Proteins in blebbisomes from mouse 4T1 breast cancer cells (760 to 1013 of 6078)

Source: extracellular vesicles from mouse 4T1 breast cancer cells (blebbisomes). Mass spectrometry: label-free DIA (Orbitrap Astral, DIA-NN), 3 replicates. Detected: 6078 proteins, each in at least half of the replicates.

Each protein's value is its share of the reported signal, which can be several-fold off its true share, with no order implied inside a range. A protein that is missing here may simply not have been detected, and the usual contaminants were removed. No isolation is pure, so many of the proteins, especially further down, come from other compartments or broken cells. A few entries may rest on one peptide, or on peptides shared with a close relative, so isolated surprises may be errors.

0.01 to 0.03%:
- Abcc1, Multidrug resistance-associated protein 1 [O35379]	usual location: cell membrane and basolateral cell membrane
- Abhd11, sn-1-specific diacylglycerol lipase ABHD11 [Q8K4F5]	usual location: mitochondrion
- Acaa1a, 3-ketoacyl-CoA thiolase A, peroxisomal [Q921H8]	usual location: peroxisome
- Acly, ATP-citrate synthase [Q91V92]	usual location: cytoplasm and cytosol
- Acot13, Acyl-coenzyme A thioesterase 13 [Q9CQR4]	usual location: cytoplasm and cytosol
- Acot2, Acyl-coenzyme A thioesterase 2, mitochondrial [Q9QYR9]	usual location: mitochondrion
- Agpat2, 1-acyl-sn-glycerol-3-phosphate acyltransferase beta [Q8K3K7]	usual location: endoplasmic reticulum
- Agpat3, 1-acyl-sn-glycerol-3-phosphate acyltransferase gamma [Q9D517]	usual location: endoplasmic reticulum and nucleus
- Ahsa1, Activator of 90 kDa heat shock protein ATPase homolog 1 [Q8BK64]	usual location: cytoplasm and cytosol
- Ano10, Anoctamin-10 [Q8BH79]	usual location: cell membrane
- Ano6, Anoctamin-6 [Q6P9J9]	usual location: cell membrane
- Antxr2, Anthrax toxin receptor 2 [Q6DFX2]	usual location: membrane
- Arhgap1, Rho GTPase-activating protein 1 [Q5FWK3]	usual location: cytoplasm
- Arl6ip5, PRA1 family protein 3 [Q8R5J9]	usual location: endoplasmic reticulum and cell membrane
- Atp11a, Phospholipid-transporting ATPase IH [P98197]	usual location: cell membrane and early endosome
- Atp5pf, ATP synthase peripheral stalk subunit F6, mitochondrial [P97450]	usual location: mitochondrion
- Atp6v1a, V-type proton ATPase catalytic subunit A [P50516]	usual location: cytoplasm and cytosol
- Atp6v1b2, V-type proton ATPase subunit B, brain isoform [P62814]	usual location: apical cell membrane and melanosome
- Atp6v1e1, V-type proton ATPase subunit E 1 [P50518]	usual location: apical cell membrane and cytoplasmic vesicle
- Auh, Methylglutaconyl-CoA hydratase, mitochondrial [Q9JLZ3]	usual location: mitochondrion
- Bcap31, B-cell receptor-associated protein 31 [Q61335]	usual location: endoplasmic reticulum
- Bcs1l, Mitochondrial chaperone BCS1 [Q9CZP5]	usual location: mitochondrion
- Bphl, Serine hydrolase BPHL [Q8R164]	usual location: mitochondrion
- Bst2, Bone marrow stromal antigen 2 [Q8R2Q8]	usual location: Golgi and cell membrane
- Cad, Multifunctional protein CAD [B2RQC6]	usual location: cytoplasm and nucleus
- Cand1, Cullin-associated NEDD8-dissociated protein 1 [Q6ZQ38]	usual location: cytoplasm and nucleus
- Cap1, Adenylyl cyclase-associated protein 1 [P40124]	usual location: cell membrane
- Caprin1, Caprin-1 [Q60865]	usual location: cytoplasm and cytoplasmic ribonucleoprotein granule
- Cat, Catalase [P24270]	usual location: peroxisome
- Ccdc51, Mitochondrial potassium channel [Q3URS9]	usual location: mitochondrion
- Cdk1, Cyclin-dependent kinase 1 [P11440]	usual location: nucleus and cytoplasm
- Cfl2, Cofilin-2 [P45591]	usual location: nucleus and cytoplasm
- Chmp4b, Charged multivesicular body protein 4b [Q9D8B3]	usual location: cytoplasm and cytosol
- Cldnd1, Claudin domain-containing protein 1 [Q9CQX5]	usual location: cell junction and tight junction
- Clptm1, Putative lipid scramblase CLPTM1 [Q8VBZ3]	usual location: membrane
- Cmpk1, UMP-CMP kinase [Q9DBP5]	usual location: nucleus and cytoplasm
- Cnpy2, Protein canopy homolog 2 [Q9QXT0]	usual location: endoplasmic reticulum
- Cotl1, Coactosin-like protein [Q9CQI6]	usual location: cytoplasm and cytoskeleton
- Cox20, Cytochrome c oxidase assembly protein COX20, mitochondrial [Q9D7J4]	usual location: mitochondrion
- Cpt1a, Carnitine O-palmitoyltransferase 1, liver isoform [P97742]	usual location: mitochondrion
- Csad, Cysteine sulfinic acid decarboxylase [Q9DBE0]
- Cse1l, Exportin-2 [Q9ERK4]	usual location: cytoplasm and nucleus
- Ctsl, Procathepsin L [P06797]	usual location: lysosome and apical cell membrane
- Cyp51a1, Lanosterol 14-alpha demethylase [Q8K0C4]	usual location: endoplasmic reticulum and microsome membrane
- Dag1, Dystroglycan 1 [Q62165]	usual location: secreted and extracellular space
- Ddx39a, ATP-dependent RNA helicase DDX39A [Q8VDW0]	usual location: nucleus and cytoplasm
- Ddx6, Probable ATP-dependent RNA helicase DDX6 [P54823]	usual location: cytoplasm and p-body
- Dhx30, ATP-dependent RNA helicase DHX30 [Q99PU8]	usual location: cytoplasm and mitochondrion
- Ece1, Endothelin-converting enzyme 1 [Q4PZA2]	usual location: cell membrane
- Eci2, Enoyl-CoA delta isomerase 2 [Q9WUR2]	usual location: mitochondrion and peroxisome
- Efhd2, EF-hand domain-containing protein D2 [Q9D8Y0]	usual location: membrane raft
- Ehd2, EH domain-containing protein 2 [Q8BH64]	usual location: cell membrane and membrane
- Ehd4, EH domain-containing protein 4 [Q9EQP2]	usual location: early endosome membrane and recycling endosome membrane
- Eif2s3x, Eukaryotic translation initiation factor 2 subunit 3, X-linked [Q9Z0N1]	usual location: cytoplasm and cytosol
- Eif3c, Eukaryotic translation initiation factor 3 subunit C [Q8R1B4]	usual location: cytoplasm
- Eif3l, Eukaryotic translation initiation factor 3 subunit L [Q8QZY1]	usual location: cytoplasm
- Eif3m, Eukaryotic translation initiation factor 3 subunit M [Q99JX4]	usual location: cytoplasm
- Eif6, Eukaryotic translation initiation factor 6 [O55135]	usual location: cytoplasm and nucleus
- Emc2, ER membrane protein complex subunit 2 [Q9CRD2]	usual location: endoplasmic reticulum
- Emc7, Endoplasmic reticulum membrane protein complex subunit 7 [Q9EP72]	usual location: endoplasmic reticulum
- Eng, Endoglin [Q63961]	usual location: cell membrane
- Epb41l2, Band 4.1-like protein 2 [O70318]	usual location: cytoplasm and cytoskeleton
- Erp44, Endoplasmic reticulum resident protein 44 [Q9D1Q6]	usual location: endoplasmic reticulum
- Esyt2, Extended synaptotagmin-2 [Q3TZZ7]	usual location: cell membrane and endoplasmic reticulum
- Etf1, Eukaryotic peptide chain release factor subunit 1 [Q8BWY3]	usual location: cytoplasm
- Etfdh, Electron transfer flavoprotein-ubiquinone oxidoreductase, mitochondrial [Q921G7]	usual location: mitochondrion
- Fabp5, Fatty acid-binding protein 5 [Q05816]	usual location: cytoplasm and nucleus
- Far1, Fatty acyl-CoA reductase 1 [Q922J9]	usual location: peroxisome
- Fundc2, FUN14 domain-containing protein 2 [Q9D6K8]	usual location: mitochondrion and nucleus
- Fxn, Frataxin, mitochondrial [O35943]	usual location: mitochondrion and cytoplasm
- G6pdx, Glucose-6-phosphate 1-dehydrogenase X [Q00612]	usual location: cytoplasm and cytosol
- Gadd45gip1, Large ribosomal subunit protein mL64 [Q9CR59]	usual location: mitochondrion and nucleus
- Get3, ATPase GET3 [O54984]	usual location: cytoplasm and endoplasmic reticulum
- Gk, Glycerol kinase [Q64516]	usual location: mitochondrion and nucleus
- Gm2a, Ganglioside GM2 activator [Q60648]	usual location: lysosome
- Gpi, Glucose-6-phosphate isomerase [P06745]	usual location: cytoplasm and secreted
- Gsn, Gelsolin [P13020]	usual location: cytoplasm and cytoskeleton
- Gstp1, Glutathione S-transferase P 1 [P19157]	usual location: cytoplasm and mitochondrion
- H1-5, Histone H1.5 [P43276]	usual location: nucleus and chromosome
- H3c2, Histone H3.2 [P84228]	usual location: nucleus and chromosome
- Hacd3, Very-long-chain (3R)-3-hydroxyacyl-CoA dehydratase 3 [Q8K2C9]	usual location: endoplasmic reticulum
- Hars1, Histidine--tRNA ligase, cytoplasmic [Q61035]	usual location: cytoplasm
- Hars2, Histidine--tRNA ligase, mitochondrial [Q99KK9]	usual location: mitochondrion
- Hk2, Hexokinase-2 [O08528]	usual location: mitochondrion and cytoplasm
- Hnrnpd, Heterogeneous nuclear ribonucleoprotein D0 [Q60668]	usual location: nucleus and cytoplasm
- Hspa1b, Heat shock 70 kDa protein 1B [P17879]	usual location: cytoplasm and cytoskeleton
- Iap, IgE-binding protein [P03975]
- Impdh2, Inosine-5'-monophosphate dehydrogenase 2 [P24547]	usual location: cytoplasm and nucleus
- Itgb5, Integrin beta-5 [O70309]	usual location: cell membrane
- Itpr3, Inositol 1,4,5-trisphosphate-gated calcium channel ITPR3 [P70227]	usual location: endoplasmic reticulum and cytoplasmic vesicle
- Jagn1, Protein jagunal homolog 1 [Q5XKN4]	usual location: endoplasmic reticulum
- Jup, Junction plakoglobin [Q02257]	usual location: cell junction and adherens junction
- Kif14, Kinesin-like protein KIF14 [L0N7N1]	usual location: nucleus and cytoplasm
- Kif5b, Kinesin-1 heavy chain [Q61768]	usual location: cytoplasm and cytoskeleton
- L2hgdh, L-2-hydroxyglutarate dehydrogenase, mitochondrial [Q91YP0]	usual location: mitochondrion
- Lars2, Probable leucine--tRNA ligase, mitochondrial [Q8VDC0]	usual location: mitochondrion
- Ldlr, Low-density lipoprotein receptor [P35951]	usual location: cell membrane and membrane
- Lgals3, Galectin-3 [P16110]	usual location: cytoplasm and nucleus
- Lgmn, Legumain [O89017]	usual location: lysosome
- Lman1, Protein ERGIC-53 [Q9D0F3]	usual location: endoplasmic reticulum and Golgi
- Lmf2, Lipase maturation factor 2 [Q8C3X8]	usual location: endoplasmic reticulum
- Lmna, Prelamin-A/C [P48678]	usual location: nucleus and nucleoplasm
- Lrp1b, Low-density lipoprotein receptor-related protein 1B [Q9JI18]	usual location: membrane
- Ly75, Lymphocyte antigen 75 [Q60767]	usual location: membrane
- Magoh, Protein mago nashi homolog [P61327]	usual location: nucleus and cytoplasm
- Magt1, Dolichyl-diphosphooligosaccharide--protein glycosyltransferase subunit MAGT1 [Q9CQY5]	usual location: cell membrane and endoplasmic reticulum
- Mapre1, Microtubule-associated protein RP/EB family member 1 [Q61166]	usual location: cytoplasm and cytoskeleton
- Mcam, Cell surface glycoprotein MUC18 [Q8R2Y2]	usual location: membrane
- Mccc2, Methylcrotonoyl-CoA carboxylase beta chain, mitochondrial [Q3ULD5]	usual location: mitochondrion
- Mecr, Enoyl-[acyl-carrier-protein] reductase, mitochondrial [Q9DCS3]	usual location: mitochondrion
- Mpzl1, Myelin protein zero-like protein 1 [Q3TEW6]	usual location: membrane
- Mrpl1, Large ribosomal subunit protein uL1m [Q99N96]	usual location: mitochondrion
- Mrpl13, Large ribosomal subunit protein uL13m [Q9D1P0]	usual location: mitochondrion
- Mrpl18, Large ribosomal subunit protein uL18m [Q9CQL5]	usual location: mitochondrion
- Mrpl2, Large ribosomal subunit protein uL2m [Q9D773]	usual location: mitochondrion
- Mrpl37, Large ribosomal subunit protein mL37 [Q921S7]	usual location: mitochondrion
- Mrpl41, Large ribosomal subunit protein mL41 [Q9CQN7]	usual location: mitochondrion
- Mrpl45, Large ribosomal subunit protein mL45 [Q9D0Q7]	usual location: mitochondrion
- Mrpl46, Large ribosomal subunit protein mL46 [Q9EQI8]	usual location: mitochondrion
- Mrpl49, Large ribosomal subunit protein mL49 [Q9CQ40]	usual location: mitochondrion
- Mrpl53, Large ribosomal subunit protein mL53 [Q9D1H8]	usual location: mitochondrion
- Mrpl55, Large ribosomal subunit protein mL55 [Q9CZ83]	usual location: mitochondrion
- Mrps15, Small ribosomal subunit protein uS15m [Q9DC71]	usual location: mitochondrion
- Mrps27, Small ribosomal subunit protein mS27 [Q8BK72]	usual location: cytoplasm and mitochondrion
- Mrps28, Small ribosomal subunit protein bS1m [Q9CY16]	usual location: mitochondrion
- Mrps30, Large ribosomal subunit protein mL65 [Q9D0G0]	usual location: mitochondrion
- Mrps6, Small ribosomal subunit protein bS6m [P58064]	usual location: mitochondrion
- Msln, Mesothelin [Q61468]	usual location: cell membrane and Golgi
- Mtco1, Cytochrome c oxidase subunit 1 [P00397]	usual location: mitochondrion
- Mtor, Serine/threonine-protein kinase mTOR [Q9JLN9]	usual location: lysosome and endoplasmic reticulum
- Mydgf, Myeloid-derived growth factor [Q9CPT4]	usual location: secreted and endoplasmic reticulum
- Nars1, Asparagine--tRNA ligase, cytoplasmic [Q8BP47]	usual location: cytoplasm
- Naxd, ATP-dependent (S)-NAD(P)H-hydrate dehydratase [Q9CZ42]	usual location: mitochondrion
- Ndufa2, NADH dehydrogenase [ubiquinone] 1 alpha subcomplex subunit 2 [Q9CQ75]	usual location: mitochondrion
- Ndufa5, NADH dehydrogenase [ubiquinone] 1 alpha subcomplex subunit 5 [Q9CPP6]	usual location: mitochondrion
- Ndufa6, NADH dehydrogenase [ubiquinone] 1 alpha subcomplex subunit 6 [Q9CQZ5]	usual location: mitochondrion
- Ndufc2, NADH dehydrogenase [ubiquinone] 1 subunit C2 [Q9CQ54]	usual location: mitochondrion
- Ndufs4, NADH dehydrogenase [ubiquinone] iron-sulfur protein 4, mitochondrial [Q9CXZ1]	usual location: mitochondrion
- Nectin2, Nectin-2 [P32507]	usual location: cell membrane
- Nherf1, Na(+)/H(+) exchange regulatory cofactor NHE-RF1 [P70441]	usual location: cytoplasm and apical cell membrane
- Nipsnap2, Protein NipSnap homolog 2 [O55126]	usual location: mitochondrion and cytoplasm
- Noa1, Nitric oxide-associated protein 1 [Q9JJG9]	usual location: mitochondrion
- Npepps, Puromycin-sensitive aminopeptidase [Q11011]	usual location: cytoplasm and cytosol
- Nudc, Nuclear migration protein nudC [O35685]	usual location: cytoplasm and cytoskeleton
- Nutf2, Nuclear transport factor 2 [P61971]	usual location: cytoplasm and cytosol
- Oxa1l, Mitochondrial inner membrane protein OXA1L [Q8BGA9]	usual location: mitochondrion
- P4ha1, Prolyl 4-hydroxylase subunit alpha-1 [Q60715]	usual location: endoplasmic reticulum
- Pacsin2, Protein kinase C and casein kinase substrate in neurons protein 2 [Q9WVE8]	usual location: cytoplasm and cytoskeleton
- Pafah1b1, Platelet-activating factor acetylhydrolase IB subunit beta [P63005]	usual location: cytoplasm and cytoskeleton
- Pam16, Mitochondrial import inner membrane translocase subunit TIM16 [Q9CQV1]	usual location: mitochondrion
- Park7, Parkinson disease protein 7 homolog [Q99LX0]	usual location: cell membrane and cytoplasm
- Pc, Pyruvate carboxylase, mitochondrial [Q05920]	usual location: mitochondrion
- Pfkl, ATP-dependent 6-phosphofructokinase, liver type [P12382]	usual location: cytoplasm
- Pgls, 6-phosphogluconolactonase [Q9CQ60]	usual location: cytoplasm
- Pgm1, Phosphoglucomutase-1 [Q9D0F9]	usual location: cytoplasm
- Phyhip, Phytanoyl-CoA hydroxylase-interacting protein [Q8K0S0]
- Pip4p2, Type 2 phosphatidylinositol 4,5-bisphosphate 4-phosphatase [Q9CZX7]	usual location: late endosome membrane and lysosome
- Pitpnb, Phosphatidylinositol transfer protein beta isoform [P53811]	usual location: Golgi and endoplasmic reticulum
- Pkp3, Plakophilin-3 [Q9QY23]	usual location: nucleus and cell junction
- Plbd2, Putative phospholipase B-like 2 [Q3TCN2]	usual location: lysosome
- Plch1, 1-phosphatidylinositol 4,5-bisphosphate phosphodiesterase eta-1 [Q4KWH5]	usual location: cytoplasm and membrane
- Pld3, 5'-3' exonuclease PLD3 [O35405]	usual location: endoplasmic reticulum and lysosome
- Pnpt1, Polyribonucleotide nucleotidyltransferase 1, mitochondrial [Q8K1R3]	usual location: cytoplasm and mitochondrion
- Ppat, Amidophosphoribosyltransferase [Q8CIH9]
- Prkce, Protein kinase C epsilon type [P16054]	usual location: cytoplasm and cytoskeleton
- Prmt1, Protein arginine N-methyltransferase 1 [Q9JIF0]	usual location: nucleus and nucleoplasm
- Procr, Endothelial protein C receptor [Q64695]	usual location: membrane
- Psat1, Phosphoserine aminotransferase [Q99K85]
- Psma2, Proteasome subunit alpha type-2 [P49722]	usual location: cytoplasm and nucleus
- Psma3, Proteasome subunit alpha type-3 [O70435]	usual location: cytoplasm and nucleus
- Psma4, Proteasome subunit alpha type-4 [Q9R1P0]	usual location: cytoplasm and nucleus
- Psma5, Proteasome subunit alpha type-5 [Q9Z2U1]	usual location: cytoplasm and nucleus
- Psmb1, Proteasome subunit beta type-1 [O09061]	usual location: cytoplasm and nucleus
- Psmb6, Proteasome subunit beta type-6 [Q60692]	usual location: cytoplasm and nucleus
- Psmb7, Proteasome subunit beta type-7 [P70195]	usual location: cytoplasm and nucleus
- Psmc1, 26S proteasome regulatory subunit 4 [P62192]	usual location: cytoplasm and nucleus
- Psmc2, 26S proteasome regulatory subunit 7 [P46471]	usual location: cytoplasm
- Psmc3, 26S proteasome regulatory subunit 6A [O88685]	usual location: cytoplasm and nucleus
- Psmd11, 26S proteasome non-ATPase regulatory subunit 11 [Q8BG32]
- Psmd14, 26S proteasome non-ATPase regulatory subunit 14 [O35593]
- Psmd3, 26S proteasome non-ATPase regulatory subunit 3 [P14685]
- Psmd7, 26S proteasome non-ATPase regulatory subunit 7 [P26516]
- Psme1, Proteasome activator complex subunit 1 [P97371]
- Ptbp1, Polypyrimidine tract-binding protein 1 [P17225]	usual location: nucleus
- Ptgs1, Prostaglandin G/H synthase 1 [P22437]	usual location: microsome membrane and endoplasmic reticulum
- Ptpa, Serine/threonine-protein phosphatase 2A activator [P58389]	usual location: cytoplasm and nucleus
- Rab18, Ras-related protein Rab-18 [P35293]	usual location: endoplasmic reticulum and Golgi
- Rab1b, Ras-related protein Rab-1B [Q9D1G1]	usual location: cytoplasm and membrane
- Rab6a, Ras-related protein Rab-6A [P35279]	usual location: Golgi and cytoplasmic vesicle
- Ralb, Ras-related protein Ral-B [Q9JIW9]	usual location: cell membrane and midbody
- Ranbp1, Ran-specific GTPase-activating protein [P34022]
- Rars1, Arginine--tRNA ligase, cytoplasmic [Q9D0I9]	usual location: cytoplasm and cytosol
- Rcn1, Reticulocalbin-1 [Q05186]	usual location: endoplasmic reticulum
- Rdh13, Retinol dehydrogenase 13 [Q8CEE7]	usual location: mitochondrion
- Rnh1, Ribonuclease inhibitor [Q91VI7]	usual location: cytoplasm and nucleus
- Rpl13, Large ribosomal subunit protein eL13 [P47963]	usual location: cytoplasm
- Rpl17, Large ribosomal subunit protein uL22 [Q9CPR4]	usual location: cytoplasm
- Rpl23a, Large ribosomal subunit protein uL23 [P62751]	usual location: cytoplasm and nucleus
- Rpl26, Large ribosomal subunit protein uL24 [P61255]	usual location: cytoplasm
- Rpl3, Large ribosomal subunit protein uL3 [P27659]	usual location: nucleus and nucleolus
- Rpl38, Large ribosomal subunit protein eL38 [Q9JJI8]	usual location: cytoplasm
- Rpl5, Large ribosomal subunit protein uL18 [P47962]	usual location: cytoplasm and nucleus
- Rpl8, Large ribosomal subunit protein uL2 [P62918]	usual location: cytoplasm
- Rps17, Small ribosomal subunit protein eS17 [P63276]	usual location: cytoplasm and nucleus
- Rtn3, Reticulon-3 [Q9ES97]	usual location: endoplasmic reticulum and Golgi
- Rufy1, RUN and FYVE domain-containing protein 1 [Q8BIJ7]	usual location: early endosome membrane
- Sars1, Serine--tRNA ligase, cytoplasmic [P26638]	usual location: cytoplasm and nucleus
- Scamp4, Secretory carrier-associated membrane protein 4 [Q9JKV5]	usual location: membrane
- Sdhc, Succinate dehydrogenase cytochrome b560 subunit, mitochondrial [Q9CZB0]	usual location: mitochondrion
- Sec62, Translocation protein SEC62 [Q8BU14]	usual location: endoplasmic reticulum
- Sec63, Translocation protein SEC63 homolog [Q8VHE0]	usual location: endoplasmic reticulum
- Selenot, Thioredoxin reductase-like selenoprotein T [P62342]	usual location: endoplasmic reticulum
- Septin11, Septin-11 [Q8C1B7]	usual location: cytoplasm and cytoskeleton
- Sf3b3, Splicing factor 3B subunit 3 [Q921M3]	usual location: nucleus
- Slc12a9, Solute carrier family 12 member 9 [Q99MR3]	usual location: cell membrane and lysosome
- Slc25a33, Solute carrier family 25 member 33 [Q3TZX3]	usual location: mitochondrion
- Slc5a3, Sodium/myo-inositol cotransporter [Q9JKZ2]	usual location: apical cell membrane and basolateral cell membrane
- Snx9, Sorting nexin-9 [Q91VH2]	usual location: cytoplasmic vesicle membrane and cell membrane
- Sptlc1, Serine palmitoyltransferase 1 [O35704]	usual location: endoplasmic reticulum
- Sptlc2, Serine palmitoyltransferase 2 [P97363]	usual location: endoplasmic reticulum
- Srpra, Signal recognition particle receptor subunit alpha [Q9DBG7]	usual location: endoplasmic reticulum
- Stmn1, Stathmin [P54227]	usual location: cytoplasm and cytoskeleton
- Surf4, Surfeit locus protein 4 [Q64310]	usual location: endoplasmic reticulum and Golgi
- Sypl1, Synaptophysin-like protein 1 [O09117]	usual location: cytoplasmic vesicle membrane and melanosome
- Tars1, Threonine--tRNA ligase 1, cytoplasmic [Q9D0R2]	usual location: cytoplasm
- Thbs1, Thrombospondin-1 [P35441]	usual location: secreted and cell surface
- Timm17a, Mitochondrial import inner membrane translocase subunit Tim17-A [Q9Z0V8]	usual location: mitochondrion
- Tjp1, Tight junction protein 1 [P39447]	usual location: cell membrane and cell junction
- Tm9sf2, Transmembrane 9 superfamily member 2 [P58021]	usual location: endosome membrane and Golgi
- Tmed4, Transmembrane emp24 domain-containing protein 4 [Q8R1V4]	usual location: endoplasmic reticulum
- Tmem30a, Cell cycle control protein 50A [Q8VEK0]	usual location: membrane and cell membrane
- Tnpo1, Transportin-1 [Q8BFY9]	usual location: cytoplasm and nucleus
- Tomm6, Mitochondrial import receptor subunit TOM6 homolog [Q9CQN3]	usual location: mitochondrion
- Tor1aip1, Torsin-1A-interacting protein 1 [Q921T2]	usual location: nucleus
- Tpbg, Trophoblast glycoprotein [Q9Z0L0]	usual location: cell membrane
- Trim16, Tripartite motif-containing protein 16 [Q99PP9]	usual location: cytoplasm
- Trnt1, CCA tRNA nucleotidyltransferase 1, mitochondrial [Q8K1J6]	usual location: mitochondrion and cytoplasm
- Trpv4, Transient receptor potential cation channel subfamily V member 4 [Q9EPK8]	usual location: cell membrane and apical cell membrane
- Tspo, Translocator protein [P50637]	usual location: mitochondrion and membrane
- Txnl1, Thioredoxin-like protein 1 [Q8CDN6]	usual location: cytoplasm and nucleus
- Uaca, Uveal autoantigen with coiled-coil domains and ankyrin repeats [Q8CGB3]	usual location: nucleus and cytoplasm
- Ube2k, Ubiquitin-conjugating enzyme E2 K [P61087]	usual location: cytoplasm
- Ube2n, Ubiquitin-conjugating enzyme E2 N [P61089]	usual location: nucleus and cytoplasm
- Uqcc1, Ubiquinol-cytochrome c reductase complex assembly factor 1 [Q9CWU6]	usual location: mitochondrion and cytoplasmic vesicle
- Uqcrh, Cytochrome b-c1 complex subunit 6, mitochondrial [P99028]	usual location: mitochondrion
- Vapa, Vesicle-associated membrane protein-associated protein A [Q9WV55]	usual location: endoplasmic reticulum and cell membrane
- Vars1, Valine--tRNA ligase [Q9Z1Q9]
- Vkorc1l1, Vitamin K epoxide reductase complex subunit 1-like protein 1 [Q6TEK5]	usual location: endoplasmic reticulum
- Vps35, Vacuolar protein sorting-associated protein 35 [Q9EQH3]	usual location: cytoplasm and membrane
- Vps4b, Vacuolar protein sorting-associated protein 4B [P46467]	usual location: late endosome membrane
- Vwa8, von Willebrand factor A domain-containing protein 8 [Q8CC88]	usual location: mitochondrion
- Xpo1, Exportin-1 [Q6P5F9]	usual location: cytoplasm and nucleus
- Yars2, Tyrosine--tRNA ligase, mitochondrial [Q8BYL4]	usual location: mitochondrion
- Zdhhc20, Palmitoyltransferase ZDHHC20 [Q5Y5T1]	usual location: Golgi and cell membrane